== XP_017262427.1 – 14 kDa phosphohistidine phosphatase-like in Kryptolebias marmoratus ==

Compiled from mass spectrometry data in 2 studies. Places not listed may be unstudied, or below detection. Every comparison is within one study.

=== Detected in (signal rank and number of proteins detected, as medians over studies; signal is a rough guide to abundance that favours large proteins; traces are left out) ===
  forebrain: no. 350 of 1200 (1 study)
  liver: no. 500 of 800 (1 study)
  brain: no. 500 of 810 (1 study)